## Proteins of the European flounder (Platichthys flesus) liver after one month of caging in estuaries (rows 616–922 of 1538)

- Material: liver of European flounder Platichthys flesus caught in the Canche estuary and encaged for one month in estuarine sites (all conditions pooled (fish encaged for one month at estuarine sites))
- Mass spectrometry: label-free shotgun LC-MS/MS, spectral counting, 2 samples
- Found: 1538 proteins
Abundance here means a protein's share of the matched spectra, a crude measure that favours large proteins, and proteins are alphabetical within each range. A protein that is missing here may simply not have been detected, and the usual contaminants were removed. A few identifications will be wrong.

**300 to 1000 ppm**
- malate synthase, glyoxysomal-like (XP_019934855.1)
- F-actin-capping protein subunit alpha-2 (XP_019934932.1)
- fibronectin-like (XP_019935289.1)
- sorbitol dehydrogenase-like (XP_019935757.1)
- V-type proton ATPase 116 kDa subunit a-like (XP_019935828.1)
- clathrin interactor 1 (XP_019936109.1)
- argininosuccinate synthase (XP_019937290.1)
- ras-related protein Rab-14 (XP_019937595.1)
- protein transport protein Sec31A isoform X1 (XP_019937717.1)
- developmentally-regulated GTP-binding protein 1 (XP_019938208.1)
- mitotic checkpoint protein BUB3 isoform X1 (XP_019938209.1)
- NHP2-like protein 1 (XP_019938298.1)
- vinculin isoform X1 (XP_019938632.1)
- eukaryotic peptide chain release factor GTP-binding subunit ERF3A (XP_019938906.1)
- phosphomannomutase 2 isoform X1 (XP_019939230.1)
- endoplasmic reticulum resident protein 27 (XP_019939577.1)
- ATP-binding cassette sub-family A member 1 isoform X1 (XP_019939644.1)
- probable ATP-dependent RNA helicase DDX17 (XP_019939722.1)
- proteasome subunit beta type-3 (XP_019939732.1)
- ribose-phosphate pyrophosphokinase 1 isoform X1 (XP_019940111.1)
- LOW QUALITY PROTEIN: MICOS complex subunit MIC60 (XP_019940701.1)
- histone H2A (XP_019941073.1)
- protein transport protein Sec24A-like (XP_019941399.1)
- core histone macro-H2A.1 isoform X1 (XP_019941668.1)
- eukaryotic translation initiation factor 4B isoform X1 (XP_019942200.1)
- 40S ribosomal protein S26 (XP_019942385.1)
- WD repeat-containing protein 1 (XP_019942440.1)
- adenosylhomocysteinase 2-like (XP_019942595.1)
- enoyl-CoA hydratase, mitochondrial (XP_019942923.1)
- glyoxalase domain-containing protein 4 (XP_019943684.1)
- phosphoglycerate mutase 1-like (XP_019944714.1)
- heterogeneous nuclear ribonucleoprotein A3 isoform X1 (XP_019945803.1)
- asparagine synthetase [glutamine-hydrolyzing] isoform X2 (XP_019945938.1)
- protein NDRG1 (XP_019946232.1)
- derlin-1 (XP_019946833.1)
- eukaryotic translation initiation factor 3 subunit H (XP_019946985.1)
- heterogeneous nuclear ribonucleoprotein U (XP_019947301.1)
- translocation protein SEC63 homolog (XP_019947337.1)
- L-threonine 3-dehydrogenase, mitochondrial-like (XP_019947514.1)
- small subunit processome component 20 homolog isoform X1 (XP_019947716.1)
- putative adenosylhomocysteinase 3 (XP_019948036.1)
- 2-hydroxyacyl-CoA lyase 1 isoform X1 (XP_019948290.1)
- monoacylglycerol lipase ABHD12-like (XP_019948382.1)
- protein transport protein Sec61 subunit beta (XP_019948856.1)
- 60S ribosomal protein L19 isoform X1 (XP_019949896.1)
- glucosidase 2 subunit beta (XP_019950165.1)
- von Willebrand factor A domain-containing protein 5A-like (XP_019950470.1)
- 40S ribosomal protein S25 (XP_019950686.1)
- 14-3-3 protein epsilon isoform X1 (XP_019950692.1)
- translocon-associated protein subunit gamma (XP_019950731.1)
- dipeptidyl peptidase 1 (XP_019950815.1)
- 60S ribosomal protein L34 (XP_019951286.1)
- poly(rC)-binding protein 2-like (XP_019951406.1)
- biglycan (XP_019951471.1)
- glucose-6-phosphate 1-dehydrogenase isoform X1 (XP_019951690.1)
- cellular nucleic acid-binding protein isoform X1 (XP_019951721.1)
- glutaminase liver isoform, mitochondrial (XP_019951864.1)
- LOW QUALITY PROTEIN: acylamino-acid-releasing enzyme-like (XP_019951877.1)
- glutamine--tRNA ligase (XP_019951916.1)
- mannose-1-phosphate guanyltransferase beta (XP_019952440.1)
- Golgi resident protein GCP60 (XP_019953142.1)
- prolyl endopeptidase-like (XP_019953301.1)
- polypyrimidine tract-binding protein 1-like (XP_019953695.1)
- plasma alpha-L-fucosidase (XP_019953758.1)
- regulator of nonsense transcripts 1 isoform X1 (XP_019953956.1)
- N(G),N(G)-dimethylarginine dimethylaminohydrolase 1 isoform X1 (XP_019954079.1)
- disintegrin and metalloproteinase domain-containing protein 10 (XP_019954428.1)
- methenyltetrahydrofolate synthase domain-containing protein isoform X1 (XP_019954474.1)
- lipopolysaccharide-responsive and beige-like anchor protein isoform X1 (XP_019956765.1)
- phosphoglucomutase-2 (XP_019956957.1)
- protein ABHD14B isoform X1 (XP_019957129.1)
- cytochrome P450 2K1-like (XP_019957326.1)
- protein-glutamine gamma-glutamyltransferase 2-like (XP_019957689.1)
- CCR4-NOT transcription complex subunit 1 isoform X1 (XP_019957703.1)
- cytochrome P450 2B4-like isoform X1 (XP_019957767.1)
- 60S ribosomal protein L35 (XP_019957883.1)
- leukocyte elastase inhibitor-like (XP_019958087.1)
- elongation factor 1-delta-like isoform X1 (XP_019958148.1)
- actin, cytoplasmic 2 (XP_019958658.1)
- oxysterol-binding protein 1-like isoform X1 (XP_019958691.1)
- septin-7 isoform X1 (XP_019958993.1)
- glutathione S-transferase theta-3-like (XP_019959738.1)
- erythrocyte band 7 integral membrane protein isoform X1 (XP_019959787.1)
- adenylate kinase 2, mitochondrial (XP_019960187.1)
- fibronectin type III domain-containing protein 3B-like (XP_019960608.1)
- thioredoxin-like protein 1 (XP_019960910.1)
- B-cell receptor-associated protein 31 (XP_019961183.1)
- uncharacterized protein LOC109641517 isoform X2 (XP_019961561.1)
- alanine--tRNA ligase, cytoplasmic-like (XP_019961566.1)
- ATP-binding cassette sub-family E member 1-like (XP_019961751.1)
- fibrinogen gamma chain (XP_019962035.1)
- peroxisomal acyl-coenzyme A oxidase 3 (XP_019962906.1)
- F-actin-capping protein subunit beta isoform X1 (XP_019963204.1)
- F-actin-capping protein subunit beta isoform X2 (XP_019963205.1)
- myosin-9-like, partial (XP_019963367.1)
- major vault protein-like (XP_019963864.1)
- C-type lectin domain family 10 member A-like (XP_019964067.1)
- integrin beta-1-like isoform X1 (XP_019964418.1)
- eukaryotic translation initiation factor 6 (XP_019964420.1)
- 15-hydroxyprostaglandin dehydrogenase (XP_019964782.1)
- formimidoyltransferase-cyclodeaminase-like (XP_019965384.1)
- uncharacterized protein LOC109644468, partial (XP_019965422.1)
- protein transport protein Sec23A (XP_019965440.1)
- probable ATP-dependent RNA helicase DDX5 isoform X1 (XP_019965874.1)
- ras-related protein ralB-A-like (XP_019965937.1)
- 4-hydroxy-2-oxoglutarate aldolase, mitochondrial-like, partial (XP_019966520.1)
- histone deacetylase 6, partial (XP_019967075.1)
- ras-related protein Rab-14-like (XP_019967425.1)
- tubulin beta chain isoform X1 (XP_019967583.1)
- eukaryotic translation initiation factor 5B, partial (XP_019967915.1)
- importin subunit beta-1, partial (XP_019968224.1)
- UV excision repair protein RAD23 homolog A-like (XP_019968230.1)
- V-type proton ATPase subunit H isoform X1 (XP_019968909.1)
- xylulose kinase-like (XP_019969406.1)

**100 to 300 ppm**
- 2,4-dienoyl-CoA reductase, mitochondrial-like, partial (XP_019933793.1)
- ATP-binding cassette sub-family E member 1-like, partial (XP_019933853.1)
- 3-mercaptopyruvate sulfurtransferase-like (XP_019933951.1)
- proteasome subunit alpha type-4-like (XP_019933966.1)
- Golgi apparatus protein 1-like (XP_019934154.1)
- LOW QUALITY PROTEIN: 3-oxo-5-beta-steroid 4-dehydrogenase-like (XP_019934383.1)
- tight junction protein ZO-1-like isoform X1 (XP_019934537.1)
- dnaJ homolog subfamily A member 2-like (XP_019934545.1)
- septin-7-like isoform X1 (XP_019934572.1)
- calumenin (XP_019934682.1)
- histone-binding protein RBBP7 isoform X1 (XP_019935514.1)
- histone-binding protein RBBP7 isoform X2 (XP_019935515.1)
- uncharacterized protein F13E9.13, mitochondrial-like (XP_019935636.1)
- HEAT repeat-containing protein 3 (XP_019935818.1)
- aminopeptidase N-like isoform X1 (XP_019935929.1)
- calcium load-activated calcium channel (XP_019936136.1)
- AP-3 complex subunit delta-1 (XP_019936183.1)
- epidermal growth factor receptor substrate 15 (XP_019936190.1)
- ras-related protein Rab-11B-like (XP_019936242.1)
- vesicle-trafficking protein SEC22b-B (XP_019936277.1)
- secretory carrier-associated membrane protein 4-like isoform X1 (XP_019936440.1)
- nicalin isoform X1 (XP_019936459.1)
- cytoplasmic FMR1-interacting protein 1 (XP_019936503.1)
- heterogeneous nuclear ribonucleoprotein H isoform X1 (XP_019936623.1)
- allantoinase, mitochondrial-like (XP_019936784.1)
- small nuclear ribonucleoprotein Sm D3 (XP_019937132.1)
- far upstream element-binding protein 3 isoform X1 (XP_019937878.1)
- protein PRRC1 (XP_019937904.1)
- lysosome membrane protein 2-like isoform X1 (XP_019937947.1)
- transcriptional activator protein Pur-beta (XP_019937950.1)
- transmembrane emp24 domain-containing protein 2 isoform X1 (XP_019937959.1)
- secretory carrier-associated membrane protein 1 (XP_019938102.1)
- protein transport protein Sec31A-like (XP_019938840.1)
- cytochrome b-c1 complex subunit 2, mitochondrial isoform X1 (XP_019939174.1)
- N-acetylmuramoyl-L-alanine amidase isoform X1 (XP_019939343.1)
- dynamin-2-like (XP_019939391.1)
- signal peptidase complex subunit 3 (XP_019939451.1)
- peroxisomal acyl-coenzyme A oxidase 1 isoform X1 (XP_019939462.1)
- choline transporter-like protein 2 isoform X1 (XP_019939838.1)
- XP_019939906.1
- xaa-Pro aminopeptidase 1 isoform X1 (XP_019940027.1)
- ribokinase (XP_019940252.1)
- C-1-tetrahydrofolate synthase, cytoplasmic-like (XP_019940269.1)
- protein phosphatase 1A isoform X1 (XP_019940492.1)
- complement component 1 Q subcomponent-binding protein, mitochondrial (XP_019940839.1)
- membrane-associated progesterone receptor component 1 (XP_019941369.1)
- AP-1 complex subunit beta-1 (XP_019941467.1)
- 60S ribosomal protein L23a (XP_019941507.1)
- adenylosuccinate synthetase isozyme 2-like (XP_019941571.1)
- N-acylethanolamine-hydrolyzing acid amidase (XP_019942069.1)
- thioredoxin reductase 1, cytoplasmic-like (XP_019942426.1)
- casein kinase II subunit alpha (XP_019942456.1)
- signal peptidase complex subunit 1 (XP_019942613.1)
- acyl-CoA dehydrogenase family member 9, mitochondrial (XP_019942702.1)
- phospholipid-transporting ATPase IB-like (XP_019942846.1)
- regulator of microtubule dynamics protein 1 (XP_019943081.1)
- EH domain-containing protein 2 isoform X1 (XP_019943455.1)
- isoaspartyl peptidase/L-asparaginase (XP_019943592.1)
- lysosomal acid phosphatase-like (XP_019943594.1)
- signal recognition particle receptor subunit beta (XP_019943903.1)
- LOW QUALITY PROTEIN: echinoderm microtubule-associated protein-like 2 (XP_019944079.1)
- lysosomal Pro-X carboxypeptidase (XP_019944184.1)
- aminomethyltransferase, mitochondrial (XP_019944396.1)
- choline dehydrogenase, mitochondrial (XP_019944627.1)
- canalicular multispecific organic anion transporter 1 (XP_019944660.1)
- glucose-6-phosphate 1-dehydrogenase-like (XP_019944711.1)
- inosine-5'-monophosphate dehydrogenase 2 isoform X1 (XP_019944730.1)
- eukaryotic translation initiation factor 2 subunit 2 (XP_019944915.1)
- glutathione synthetase (XP_019945053.1)
- sorting nexin-4-like (XP_019945380.1)
- 2-amino-3-carboxymuconate-6-semialdehyde decarboxylase isoform X1 (XP_019945405.1)
- unconventional myosin-Ib isoform X1 (XP_019945470.1)
- UDP-glucose:glycoprotein glucosyltransferase 2 isoform X1 (XP_019945530.1)
- ATP-dependent 6-phosphofructokinase, liver type-like isoform X1 (XP_019945615.1)
- protein argonaute-2 (XP_019946161.1)
- phosphatidylinositide phosphatase SAC1-A (XP_019946961.1)
- lamin-B receptor isoform X5 (XP_019947287.1)
- band 4.1-like protein 2 isoform X1 (XP_019947289.1)
- iodotyrosine deiodinase 1 (XP_019947338.1)
- pre-mRNA-processing factor 39 isoform X1 (XP_019947400.1)
- SEC23-interacting protein isoform X1 (XP_019947867.1)
- RRP12-like protein (XP_019948079.1)
- ubiquitin carboxyl-terminal hydrolase 5 isoform X1 (XP_019948502.1)
- ubiquitin carboxyl-terminal hydrolase 5 isoform X3 (XP_019948505.1)
- probable 28S rRNA (cytosine(4447)-C(5))-methyltransferase (XP_019948519.1)
- splicing factor U2AF 65 kDa subunit isoform X1 (XP_019948589.1)
- CTP synthase 1-like (XP_019948970.1)
- cathepsin K-like isoform X1 (XP_019949027.1)
- pterin-4-alpha-carbinolamine dehydratase (XP_019949217.1)
- band 3 anion exchange protein-like (XP_019949688.1)
- ATP-citrate synthase (XP_019949813.1)
- eukaryotic translation initiation factor 3 subunit G (XP_019949966.1)
- dynamin-2 isoform X1 (XP_019950038.1)
- V-type proton ATPase 116 kDa subunit a-like isoform X1 (XP_019950279.1)
- thymus-specific serine protease (XP_019950417.1)
- alpha-2-macroglobulin-like isoform X1 (XP_019950602.1)
- signal recognition particle receptor subunit alpha isoform X1 (XP_019950617.1)
- vacuole membrane protein 1-like (XP_019950820.1)
- fibrinogen alpha chain (XP_019951003.1)
- ethanolamine-phosphate phospho-lyase isoform X1 (XP_019951013.1)
- dehydrogenase/reductase SDR family member 4-like (XP_019951132.1)
- protein deglycase DJ-1 (XP_019952070.1)
- copine-3-like (XP_019952113.1)
- serine/threonine-protein phosphatase 4 regulatory subunit 1 (XP_019952221.1)
- 40S ribosomal protein S10 (XP_019952389.1)
- superoxide dismutase (XP_019952529.1)
- cationic amino acid transporter 3-like (XP_019952784.1)
- serine/arginine-rich splicing factor 5 (XP_019953208.1)
- sorting nexin-9 isoform X1 (XP_019953218.1)
- mitochondrial 2-oxodicarboxylate carrier isoform X1 (XP_019953795.1)
- peptidyl-prolyl cis-trans isomerase FKBP2 (XP_019953828.1)
- eukaryotic translation initiation factor 3 subunit M (XP_019954187.1)
- ubiquitin carboxyl-terminal hydrolase 10 isoform X1 (XP_019954330.1)
- proteasome subunit alpha type-7-like (XP_019954502.1)
- proteasome subunit alpha type-4 (XP_019954962.1)
- GTP cyclohydrolase 1-like (XP_019955013.1)
- uncharacterized protein LOC109637409 (XP_019955294.1)
- mitochondrial-processing peptidase subunit beta (XP_019955431.1)
- probable tRNA N6-adenosine threonylcarbamoyltransferase (XP_019955473.1)
- sodium-coupled neutral amino acid transporter 4 (XP_019955525.1)
- NADH dehydrogenase [ubiquinone] iron-sulfur protein 2, mitochondrial (XP_019955614.1)
- radixin isoform X1 (XP_019956313.1)
- guanine nucleotide-binding protein G(q) subunit alpha (XP_019956584.1)
- protein disulfide-isomerase A2-like (XP_019956716.1)
- proteasome subunit beta type-5-like (XP_019956940.1)
- myosin heavy chain, fast skeletal muscle-like (XP_019957074.1)
- heat shock protein 75 kDa, mitochondrial-like (XP_019957327.1)
- nuclear transport factor 2-like (XP_019957500.1)
- serine/threonine-protein phosphatase 6 catalytic subunit (XP_019957939.1)
- ubiquitin carboxyl-terminal hydrolase isozyme L5 (XP_019958092.1)
- reticulocalbin-3 isoform X1 (XP_019958491.1)
- eukaryotic initiation factor 4A-II (XP_019958592.1)
- UMP-CMP kinase (XP_019958863.1)
- mannosyl-oligosaccharide 1,2-alpha-mannosidase IA (XP_019959259.1)
- signal recognition particle subunit SRP72 (XP_019959340.1)
- nuclear cap-binding protein subunit 1 isoform X1 (XP_019959351.1)
- complement C3-like (XP_019959614.1)
- aspartyl aminopeptidase (XP_019959625.1)
- putative oxidoreductase GLYR1 isoform X1 (XP_019959894.1)
- eukaryotic peptide chain release factor GTP-binding subunit ERF3A-like isoform X1 (XP_019959901.1)
- vacuolar protein sorting-associated protein 29 isoform X1 (XP_019960343.1)
- junction plakoglobin-like (XP_019960490.1)
- 60S ribosomal protein L17 (XP_019960633.1)
- signal transducer and activator of transcription 1-alpha/beta-like isoform X1 (XP_019960708.1)
- phospholipase B-like 1 (XP_019960958.1)
- peroxisomal trans-2-enoyl-CoA reductase (XP_019961123.1)
- sulfotransferase 1C1-like (XP_019961228.1)
- endoplasmic reticulum-Golgi intermediate compartment protein 3 (XP_019961350.1)
- glycogen [starch] synthase, muscle-like (XP_019961491.1)
- axoneme-associated protein mst101(2)-like (XP_019961547.1)
- C-terminal-binding protein 1-like isoform X1 (XP_019961552.1)
- carnitine O-acetyltransferase-like isoform X1 (XP_019961883.1)
- mitochondrial 2-oxoglutarate/malate carrier protein (XP_019961960.1)
- CDK5 regulatory subunit-associated protein 3 (XP_019962133.1)
- alpha-mannosidase 2-like (XP_019962544.1)
- phosphoglycerate mutase 1 (XP_019962859.1)
- ELAV-like protein 1 (XP_019962875.1)
- ubiquitin carboxyl-terminal hydrolase isozyme L3 (XP_019963137.1)
- transcription factor BTF3 homolog 4 (XP_019963142.1)
- enoyl-CoA delta isomerase 1, mitochondrial (XP_019963211.1)
- regucalcin (XP_019963294.1)
- cytochrome P450 2K1-like (XP_019963410.1)
- sodium- and chloride-dependent glycine transporter 1 isoform X1 (XP_019963609.1)
- sideroflexin-1 (XP_019964342.1)
- 40S ribosomal protein S7 (XP_019964636.1)
- enoyl-CoA delta isomerase 2, mitochondrial (XP_019964929.1)
- uncharacterized protein LOC109644117 (XP_019965001.1)
- C-1-tetrahydrofolate synthase, cytoplasmic-like, partial (XP_019965285.1)
- inter-alpha-trypsin inhibitor heavy chain H2-like (XP_019965393.1)
- eukaryotic translation initiation factor 5A-1-like (XP_019965975.1)
- kinesin-1 heavy chain (XP_019966124.1)
- ras-related protein ORAB-1 (XP_019966500.1)
- 2,4-dienoyl-CoA reductase, mitochondrial-like, partial (XP_019966639.1)
- proteasome subunit alpha type-3 (XP_019966698.1)
- glycerol-3-phosphate dehydrogenase 1-like protein (XP_019967109.1)
- cullin-9-like, partial (XP_019967111.1)
- proteasome subunit beta type-6 (XP_019967151.1)
- vitamin K epoxide reductase complex subunit 1-like protein 1 (XP_019967487.1)
- probable D-lactate dehydrogenase, mitochondrial, partial (XP_019967573.1)
- trifunctional purine biosynthetic protein adenosine-3 (XP_019967615.1)
- signal peptidase complex subunit 2 (XP_019967923.1)
- collagen alpha-1(XII) chain-like, partial (XP_019967966.1)
- ES1 protein homolog, mitochondrial-like (XP_019968100.1)
- S-formylglutathione hydrolase (XP_019968106.1)
- spectrin alpha chain, non-erythrocytic 1-like (XP_019968255.1)
- AP-1 complex subunit mu-1 isoform X1 (XP_019968482.1)
- protein-glutamine gamma-glutamyltransferase K-like (XP_019968734.1)
- translocon-associated protein subunit alpha, partial (XP_019968735.1)
- eukaryotic translation initiation factor 2A (XP_019968743.1)
- xanthine dehydrogenase/oxidase-like, partial (XP_019968908.1)
- filamin-B-like, partial (XP_019968923.1)
- alanine aminotransferase 2-like (XP_019969279.1)
- putative helicase mov-10-B.1, partial (XP_019969505.1)